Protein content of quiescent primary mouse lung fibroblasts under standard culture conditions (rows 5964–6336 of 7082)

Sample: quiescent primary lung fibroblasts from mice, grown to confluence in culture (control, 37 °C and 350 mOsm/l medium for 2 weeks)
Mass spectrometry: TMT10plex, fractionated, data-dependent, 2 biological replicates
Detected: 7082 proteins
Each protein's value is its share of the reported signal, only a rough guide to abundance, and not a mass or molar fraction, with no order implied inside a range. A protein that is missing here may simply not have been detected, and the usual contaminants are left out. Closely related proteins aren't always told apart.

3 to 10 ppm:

| gene | name |
| --- | --- |
| 5031439G07Rik | Uncharacterized protein KIAA0930 homolog |
| A430005L14Rik | UPF0688 protein C1orf174 homolog |
| Accs | 1-aminocyclopropane-1-carboxylate synthase-like protein 1 |
| Acot6/Acot4 | Acyl-coenzyme A thioesterase 6 |
| Actbl2 | Beta-actin-like protein 2 |
| Actr5 | Actin-related protein 5 |
| Actr8 | Actin-related protein 8 |
| Ada | Adenosine deaminase |
| Adat2 | tRNA-specific adenosine deaminase 2 |
| Adck1 | AarF domain-containing protein kinase 1 |
| Adgrg2 | Adhesion G-protein coupled receptor G2 |
| Aen | Apoptosis-enhancing nuclease |
| Aldob | Fructose-bisphosphate aldolase B |
| Alg10b | Dol-P-Glc:Glc(2)Man(9)GlcNAc(2)-PP-Dol alpha-1,2-glucosyltransferase |
| Alg8 | Dolichyl pyrophosphate Glc1Man9GlcNAc2 alpha-1,3-glucosyltransferase |
| Amd1/Amd2 | S-adenosylmethionine decarboxylase proenzyme 1 |
| Ankib1 | Ankyrin repeat and IBR domain-containing protein 1 |
| Ankmy2 | Ankyrin repeat and MYND domain-containing protein 2 |
| Ankrd27 | Ankyrin repeat domain-containing protein 27 |
| Ankrd54 | Ankyrin repeat domain-containing protein 54 |
| Ap4m1 | AP-4 complex subunit mu-1 |
| Ap5m1 | AP-5 complex subunit mu-1 |
| Apba3 | Amyloid-beta A4 precursor protein-binding family A member 3 |
| Appbp2 | Amyloid protein-binding protein 2 |
| Arhgap44 | Rho GTPase-activating protein 44 |
| Arl6ip4 | ADP-ribosylation factor-like protein 6-interacting protein 4 |
| Arln | Sarcoplasmic/endoplasmic reticulum calcium ATPase regulator ARLN |
| Armcx3 | Armadillo repeat-containing X-linked protein 3 |
| Arnt | Aryl hydrocarbon receptor nuclear translocator |
| Atf7 | Cyclic AMP-dependent transcription factor ATF-7 |
| Atp11c | Phospholipid-transporting ATPase 11C |
| Atp8a1 | Phospholipid-transporting ATPase IA |
| Atp8b2 | Phospholipid-transporting ATPase ID |
| Atp9a | Probable phospholipid-transporting ATPase IIA |
| Axin1 | Axin-1 |
| Axl | Tyrosine-protein kinase receptor UFO |
| B4galnt1 | Beta-1,4 N-acetylgalactosaminyltransferase 1 |
| Bacc1 | BPTF-associated chromatin complex component 1 |
| Baz1b | Tyrosine-protein kinase BAZ1B |
| Bcar3 | Breast cancer anti-estrogen resistance protein 3 homolog |
| Bcl7c | B-cell CLL/lymphoma 7 protein family member C |
| Bloc1s6 | Biogenesis of lysosome-related organelles complex 1 subunit 6 |
| Bltp2 | Bridge-like lipid transfer protein family member 2 |
| Bnc1 | Zinc finger protein basonuclin-1 |
| C1qtnf1 | Complement C1q tumor necrosis factor-related protein 1 |
| C1qtnf12 | Adipolin |
| C1s2 | Complement C1s-1 subcomponent |
| C2cd2 | C2 domain-containing protein 2 |
| Ca13 | Carbonic anhydrase 13 |
| Cacul1 | CDK2-associated and cullin domain-containing protein 1 |
| Calhm5 | Calcium homeostasis modulator protein 5 |
| Casc3 | Protein CASC3 |
| Casp2 | Caspase-2 |
| Cbx4 | E3 SUMO-protein ligase CBX4 |
| Ccbe1 | Collagen and calcium-binding EGF domain-containing protein 1 |
| Ccdc12 | Coiled-coil domain-containing protein 12 |
| Ccdc149 | Coiled-coil domain containing 149 |
| Ccnh | Cyclin-H |
| Ccs | Copper chaperone for superoxide dismutase |
| Cd1d2/Cd1d1 | Antigen-presenting glycoprotein CD1d2 |
| Cd276 | CD276 antigen |
| Cdk19 | Cyclin-dependent kinase 19 |
| Cdyl | Chromodomain Y-like protein |
| Cenpa | Histone H3-like centromeric protein A |
| Cenpp | Centromere protein P |
| Cep41 | Centrosomal protein of 41 kDa |
| Cfap251 | Cilia- and flagella-associated protein 251 |
| Cfap298 | Cilia- and flagella-associated protein 298 |
| Chd8 | Chromodomain-helicase-DNA-binding protein 8 |
| Ciao2a | Cytosolic iron-sulfur assembly component 2A |
| Cip2a | Protein CIP2A |
| Clcn2 | Chloride channel protein 2 |
| Clec2d/Clec2g | C-type lectin domain family 2 member D |
| Clock | Circadian locomoter output cycles protein kaput |
| Cnep1r1 | Nuclear envelope phosphatase-regulatory subunit 1 |
| Col18a1 | Collagen alpha-1(XVIII) chain |
| Cox7a2l | Cytochrome c oxidase subunit 7A2-like, mitochondrial |
| Crtc2 | CREB-regulated transcription coactivator 2 |
| Ctdsp1 | Carboxy-terminal domain RNA polymerase II polypeptide A small phosphatase 1 |
| Ctdspl2 | CTD small phosphatase-like protein 2 |
| Ctif | CBP80/20-dependent translation initiation factor |
| Cwc25 | Pre-mRNA-splicing factor CWC25 homolog |
| Cx3cl1 | Fractalkine |
| Cystm1 | Cysteine-rich and transmembrane domain-containing protein 1 |
| Dbp | D site-binding protein |
| Dcaf10 | DDB1- and CUL4-associated factor 10 |
| Dcaf11 | DDB1- and CUL4-associated factor 11 |
| Dcp2 | m7GpppN-mRNA hydrolase |
| Dcun1d5 | DCN1-like protein 5 |
| Ddhd1 | Phospholipase DDHD1 |
| Ddit3 | DNA damage-inducible transcript 3 protein |
| Dhx33 | ATP-dependent RNA helicase DHX33 |
| Dhx37 | DEAH (Asp-Glu-Ala-His) box polypeptide 37 |
| Dnajc28 | DnaJ homolog subfamily C member 28 |
| Dtx3 | Probable E3 ubiquitin-protein ligase DTX3 |
| Dusp14 | Dual specificity protein phosphatase 14 |
| E2f4 | Transcription factor E2F4 |
| Efcab7 | EF-hand calcium-binding domain-containing protein 7 |
| Efna5 | Ephrin-A5 |
| Eif1ad | Probable RNA-binding protein EIF1AD |
| Eif1b | Eukaryotic translation initiation factor 1b |
| Elapor2 | Endosome/lysosome-associated apoptosis and autophagy regulator family member 2 |
| Elf1 | ETS-related transcription factor Elf-1 |
| Emsy | BRCA2-interacting transcriptional repressor EMSY |
| Emx2 | Homeobox protein EMX2 |
| Engase | Cytosolic endo-beta-N-acetylglucosaminidase |
| Epha4 | Ephrin type-A receptor 4 |
| Ern1 | Serine/threonine-protein kinase/endoribonuclease IRE1 |
| Esrra/Esrrb | Steroid hormone receptor ERR1 |
| Ess2 | Splicing factor ESS-2 homolog |
| Evi5l | Ecotropic viral integration site 5 like |
| Fam219b | Protein FAM219B |
| Farp2 | FERM, ARHGEF and pleckstrin domain-containing protein 2 |
| Fbxl8 | F-box/LRR-repeat protein 8 |
| Fbxo42 | F-box only protein 42 |
| Fbxo45 | F-box/SPRY domain-containing protein 1 |
| Fbxw17 | F-box and WD-40 domain protein 17 |
| Fchsd1 | F-BAR and double SH3 domains protein 1 |
| Fgd6 | FYVE, RhoGEF and PH domain-containing protein 6 |
| Fkbp1b | Peptidyl-prolyl cis-trans isomerase FKBP1B |
| Flrt3 | Leucine-rich repeat transmembrane protein FLRT3 |
| Flt1 | Vascular endothelial growth factor receptor 1 |
| Flt4 | Vascular endothelial growth factor receptor 3 |
| Fv1 | Friend virus susceptibility protein 1 |
| Fyttd1 | UAP56-interacting factor |
| G6pc3 | Glucose-6-phosphatase 3 |
| Gabarap | Gamma-aminobutyric acid receptor-associated protein |
| Gadd45gip1 | Large ribosomal subunit protein mL64 |
| Galnt10 | Polypeptide N-acetylgalactosaminyltransferase 10 |
| Gch1 | GTP cyclohydrolase 1 |
| Gdpd2 | Glycerophosphoinositol inositolphosphodiesterase GDPD2 |
| Gdpgp1 | GDP-D-glucose phosphorylase 1 |
| Gins4 | DNA replication complex GINS protein SLD5 |
| Gmeb1 | Glucocorticoid modulatory element-binding protein 1 |
| Gpalpp1 | GPALPP motifs-containing protein 1 |
| Gpc2 | Glypican-2 |
| Gpr176 | G-protein coupled receptor 176 |
| Gprasp1 | G-protein coupled receptor-associated sorting protein 1 |
| Gprasp2 | G-protein coupled receptor-associated sorting protein 2 |
| Gprin3 | G protein-regulated inducer of neurite outgrowth 3 |
| Grk5 | G protein-coupled receptor kinase 5 |
| Gstcd | Glutathione S-transferase C-terminal domain-containing protein |
| Gtf2ird1 | General transcription factor II-I repeat domain-containing protein 1 |
| Hacd2 | Very-long-chain (3R)-3-hydroxyacyl-CoA dehydratase 2 |
| Hat1 | Histone acetyltransferase type B catalytic subunit |
| Haus6 | Uncharacterized protein |
| Hcfc2 | Host cell factor 2 |
| Hif1an | Hypoxia-inducible factor 1-alpha inhibitor |
| Hmmr | Hyaluronan mediated motility receptor |
| Hspb7 | Heat shock protein beta-7 |
| Ifrd2 | Interferon-related developmental regulator 2 |
| Ift20 | Intraflagellar transport protein 20 homolog |
| Ift46 | Intraflagellar transport protein 46 homolog |
| Ift70b/Ift70a1/Ift70a2 | Intraflagellar transport protein 70B |
| Igfals | Insulin-like growth factor-binding protein complex acid labile subunit |
| Ilrun | Protein ILRUN |
| Immp1l | Mitochondrial inner membrane protease subunit 1 |
| Ip6k1 | Inositol hexakisphosphate kinase 1 |
| Iqce | IQ domain-containing protein E |
| Isg20 | Interferon-stimulated gene 20 kDa protein |
| Itpripl2 | Inositol 1,4,5-trisphosphate receptor-interacting protein-like 2 |
| Jag1 | Protein jagged-1 |
| Kcnab1 | Voltage-gated potassium channel subunit beta-1 |
| Kctd2 | BTB/POZ domain-containing protein KCTD2 |
| Kdm6a | Lysine-specific demethylase 6A |
| Khk | Ketohexokinase |
| Kif23 | Kinesin-like protein KIF23 |
| Klhl22 | Kelch-like protein 22 |
| Knop1 | Lysine-rich nucleolar protein 1 |
| Laptm4a | Lysosomal-associated transmembrane protein 4A |
| Ldaf1 | Lipid droplet assembly factor 1 |
| Lgals8 | Galectin-8 |
| Lipa | Lysosomal acid lipase/cholesteryl ester hydrolase |
| Lipt1 | Lipoyl amidotransferase LIPT1, mitochondrial |
| Llgl2 | LLGL scribble cell polarity complex component 2 |
| Lpar1 | Lysophosphatidic acid receptor 1 |
| Lrch1 | Leucine-rich repeat and calponin homology domain-containing protein 1 |
| Lrsam1 | E3 ubiquitin-protein ligase LRSAM1 |
| Lysmd1 | LysM and putative peptidoglycan-binding domain-containing protein 1 |
| Malt1 | Mucosa-associated lymphoid tissue lymphoma translocation protein 1 homolog |
| Mamdc2 | MAM domain-containing protein 2 |
| Manea | Glycoprotein endo-alpha-1,2-mannosidase |
| Map3k6 | Mitogen-activated protein kinase kinase kinase 6 |
| Map4k2 | Mitogen-activated protein kinase kinase kinase kinase 2 |
| Mapkapk3 | MAP kinase-activated protein kinase 3 |
| Med13 | Mediator of RNA polymerase II transcription subunit 13 |
| Men1 | Menin |
| Metrnl | Meteorin-like protein |
| Mfsd6 | Major facilitator superfamily domain-containing protein 6 |
| Mgat5 | Alpha-1,6-mannosylglycoprotein 6-beta-N-acetylglucosaminyltransferase A |
| Mib2 | E3 ubiquitin-protein ligase MIB2 |
| Micos10 | MICOS complex subunit Mic10 |
| Mid1ip1 | Mid1-interacting protein 1 |
| Mief1 | Mitochondrial dynamics protein MID51 |
| Mllt3 | Protein AF-9 |
| Mr1 | Major histocompatibility complex class I-related protein 1 |
| Mrps18a | Large ribosomal subunit protein mL66 |
| Msl3 | MSL complex subunit 3 |
| Mtfr1 | Mitochondrial fission regulator 1 |
| Mtmr11 | Myotubularin-related protein 11 |
| Mul1 | Mitochondrial ubiquitin ligase activator of NFKB 1 |
| Myorg | Myogenesis-regulating glycosidase |
| Naa20 | N-alpha-acetyltransferase 20 |
| Naa30 | N-alpha-acetyltransferase 30 |
| Natd1 | Protein NATD1 |
| Nav1 | Neuron navigator 1 |
| Ncdn | Neurochondrin |
| Nfrkb | Nuclear factor related to kappa-B-binding protein |
| Nop10 | H/ACA ribonucleoprotein complex subunit 3 |
| Npr2 | Atrial natriuretic peptide receptor 2 |
| Nprl3 | GATOR1 complex protein NPRL3 |
| Nudt13 | NAD(P)H pyrophosphatase NUDT13, mitochondrial |
| Nup42 | Nucleoporin NUP42 |
| Nxt1 | NTF2-related export protein 1 |
| Omd | Osteomodulin |
| Ophn1 | Oligophrenin-1 |
| Ostc | Oligosaccharyltransferase complex subunit OSTC |
| Oxa1l | Mitochondrial inner membrane protein OXA1L |
| Pak4 | Serine/threonine-protein kinase PAK 4 |
| Palmd | Palmdelphin |
| Pam | Peptidyl-glycine alpha-amidating monooxygenase |
| Papln | Papilin |
| Pars2 | Probable proline--tRNA ligase, mitochondrial |
| Pbk | Lymphokine-activated killer T-cell-originated protein kinase |
| Pbld2 | Phenazine biosynthesis-like domain-containing protein 2 |
| Pcbp4 | Poly(rC)-binding protein 4 |
| Pcgf5 | Polycomb group RING finger protein 5 |
| Pcolce2 | Procollagen C-endopeptidase enhancer 2 |
| Pde3a | cGMP-inhibited 3',5'-cyclic phosphodiesterase 3A |
| Pdf | Peptide deformylase, mitochondrial |
| Pdzd11 | PDZ domain-containing protein 11 |
| Peg10 | Retrotransposon-derived protein PEG10 |
| Per1 | Period circadian protein homolog 1 |
| Pex10 | Peroxisome biogenesis factor 10 |
| Phc2 | Polyhomeotic-like protein 2 |
| Pi4k2b | Phosphatidylinositol 4-kinase type 2-beta |
| Pign | GPI ethanolamine phosphate transferase 1 |
| Pigx | GPI alpha-1,4-mannosyltransferase I, stabilizing subunit |
| Pja2 | E3 ubiquitin-protein ligase Praja-2 |
| Pla2r1 | Secretory phospholipase A2 receptor |
| Plcb1 | 1-phosphatidylinositol 4,5-bisphosphate phosphodiesterase beta-1 |
| Plekhf2 | Pleckstrin homology domain-containing family F member 2 |
| Plekhg2 | Pleckstrin homology domain-containing family G member 2 |
| Plekhg5 | Pleckstrin homology domain-containing family G member 5 |
| Plekhj1 | Pleckstrin homology domain-containing family J member 1 |
| Plpp1 | Phospholipid phosphatase 1 |
| Pno1 | RNA-binding protein PNO1 |
| Pnpla7 | Patatin-like phospholipase domain-containing protein 7 |
| Podxl2 | Podocalyxin-like protein 2 |
| Pold2 | DNA polymerase delta subunit 2 |
| Polr3d | DNA-directed RNA polymerase III subunit RPC4 |
| Pomp | Proteasome maturation protein |
| Pou2f1 | POU domain, class 2, transcription factor 1 |
| Ppcdc | Phosphopantothenoylcysteine decarboxylase |
| Prmt7 | Protein arginine N-methyltransferase 7 |
| Prmt9 | Protein arginine N-methyltransferase 9 |
| Proser1 | Proline and serine-rich protein 1 |
| Prrg3 | Transmembrane gamma-carboxyglutamic acid protein 3 |
| Psen1 | Presenilin-1 |
| Psrc1 | Proline/serine-rich coiled-coil protein 1 |
| Ptdss2 | Phosphatidylserine synthase 2 |
| Ptpmt1 | Phosphatidylglycerophosphatase and protein-tyrosine phosphatase 1 |
| Ptprj | Receptor-type tyrosine-protein phosphatase eta |
| pyhinA | PyhinA |
| Qtrt2 | Queuine tRNA-ribosyltransferase accessory subunit 2 |
| R3hdm2 | R3H domain-containing protein 2 |
| Rab27b | Ras-related protein Rab-27B |
| Rab40c/Rab40b | Ras-related protein Rab-40C |
| Ralgapa2 | Ral GTPase-activating protein subunit alpha-2 |
| Ranbp6 | Ran-binding protein 6 |
| Rapgef3 | Rap guanine nucleotide exchange factor 3 |
| Rasa2 | Ras GTPase-activating protein 2 |
| Rbfa | Putative ribosome-binding factor A, mitochondrial |
| Rcan1 | Calcipressin-1 |
| Rgn | Regucalcin |
| Rhod | Rho-related GTP-binding protein RhoD |
| Rhoq | Rho-related GTP-binding protein RhoQ |
| Ric1 | Guanine nucleotide exchange factor subunit RIC1 |
| Riox1 | Ribosomal oxygenase 1 |
| Rnf146 | E3 ubiquitin-protein ligase RNF146 |
| Rnpc3 | RNA-binding region-containing protein 3 |
| Ror2 | Tyrosine-protein kinase transmembrane receptor ROR2 |
| Rpap1 | RNA polymerase II-associated protein 1 |
| Rpf1 | Ribosome production factor 1 |
| Rps19bp1 | Active regulator of SIRT1 |
| Rrp7a | Ribosomal RNA-processing protein 7 homolog A |
| Rtn4rl2 | Reticulon-4 receptor-like 2 |
| Sap30l | Histone deacetylase complex subunit SAP30L |
| Scaf4 | SR-related and CTD-associated factor 4 |
| Scamp2 | Secretory carrier-associated membrane protein 2 |
| Senp1 | Sentrin-specific protease 1 |
| Senp7 | Sentrin-specific protease 7 |
| Sfrp2 | Secreted frizzled-related protein 2 |
| Sgsh | N-sulfoglucosamine sulfohydrolase |
| Slc11a2 | Natural resistance-associated macrophage protein 2 |
| Slc25a23 | Mitochondrial adenyl nucleotide antiporter SLC25A23 |
| Slc66a2 | Solute carrier family 66 member 2 |
| Slirp | SRA stem-loop-interacting RNA-binding protein, mitochondrial |
| Smn1 | Survival motor neuron protein |
| Smtnl2 | Smoothelin-like protein 2 |
| Snip1 | Smad nuclear-interacting protein 1 |
| Sos2 | Son of sevenless homolog 2 |
| Sowahc | Ankyrin repeat domain-containing protein SOWAHC |
| Sp140 | Sp140 nuclear body protein |
| Spata13 | Spermatogenesis-associated protein 13 |
| Srfbp1 | Serum response factor-binding protein 1 |
| Steap3 | Metalloreductase STEAP3 |
| Sumf1 | Formylglycine-generating enzyme |
| Surf6 | Surfeit locus protein 6 |
| Syde1 | Rho GTPase-activating protein SYDE1 |
| Syngr1 | Synaptogyrin-1 |
| Tada3 | Transcriptional adapter 3 |
| Tasor2 | Protein TASOR 2 |
| Tbc1d25 | TBC1 domain family member 25 |
| Tcp11l1 | T-complex protein 11-like protein 1 |
| Tdrkh | Tudor and KH domain-containing protein |
| Tex2 | Testis-expressed protein 2 |
| Tfdp1 | Transcription factor Dp-1 |
| Tgif1 | Homeobox protein TGIF1 |
| Tmem131 | Transmembrane protein 131 |
| Tmem135 | Transmembrane protein 135 |
| Tmem14c | Transmembrane protein 14C |
| Tmem230 | Transmembrane protein 230 |
| Tmem9 | Proton-transporting V-type ATPase complex assembly regulator TMEM9 |
| Tmem94 | Transmembrane protein 94 |
| Tmub2 | Transmembrane and ubiquitin-like domain-containing protein 2 |
| Tnk2 | Activated CDC42 kinase 1 |
| Tnrc6c | Trinucleotide repeat-containing gene 6C protein |
| Toe1 | Target of EGR1 protein 1 |
| Tomm7 | Mitochondrial import receptor subunit TOM7 homolog |
| Tpcn2 | Two pore channel protein 2 |
| Tppp | Tubulin polymerization-promoting protein |
| Tpx2 | Targeting protein for Xklp2 |
| Trappc2 | Trafficking protein particle complex subunit 2 |
| Trdmt1 | tRNA (cytosine(38)-C(5))-methyltransferase |
| Trim24 | Transcription intermediary factor 1-alpha |
| Trmt61a | tRNA (adenine(58)-N(1))-methyltransferase catalytic subunit TRMT61A |
| Tsc2 | Tuberin |
| Tsen34 | tRNA-splicing endonuclease subunit Sen34 |
| Tsen54 | tRNA-splicing endonuclease subunit Sen54 |
| Tspan31/Tspan13 | Tetraspanin-31 |
| Ttc4 | Tetratricopeptide repeat protein 4 |
| Ttc9c | Tetratricopeptide repeat protein 9C |
| Tubgcp4 | Gamma-tubulin complex component 4 |
| Tulp4 | Tubby-related protein 4 |
| Ufsp1 | Ufm1-specific protease 1 |
| Uimc1 | BRCA1-A complex subunit RAP80 |
| Usp36 | Ubiquitin carboxyl-terminal hydrolase 36 |
| Usp38 | Ubiquitin carboxyl-terminal hydrolase 38 |
| Utp23 | rRNA-processing protein UTP23 homolog |
| Vamp4 | Vesicle-associated membrane protein 4 |
| Vangl1 | Vang-like protein 1 |
| Vrk3 | Serine/threonine-protein kinase VRK3 |
| Wac | WW domain-containing adapter protein with coiled-coil |
| Wasf1 | Actin-binding protein WASF1 |
| Wdr4 | tRNA (guanine-N(7)-)-methyltransferase non-catalytic subunit WDR4 |
| Wipi1 | WD repeat domain phosphoinositide-interacting protein 1 |
| Wnt4 | Protein Wnt-4 |
| Xpc | DNA repair protein complementing XP-C cells homolog |
| Xylb | Xylulose kinase |
| Yeats2 | YEATS domain-containing protein 2 |
| Yipf5 | Protein YIPF5 |
| Ypel5 | Protein yippee-like 5 |
| Zcchc9 | Zinc finger CCHC domain-containing protein 9 |
| Zfp384 | Zinc finger protein 384 |
| Zfyve27 | Protrudin |
| Zkscan3 | Zinc finger protein with KRAB and SCAN domains 3 |
| Znf143/Znf76 | Zinc finger protein 143 |
| Znf148 | Zinc finger protein 148 |
| Znf281 | Zinc finger protein 281 |
| Znf385a | Zinc finger protein 385A |
| Znf532 | Zinc finger protein 532 |
| Zwilch | Protein zwilch homolog |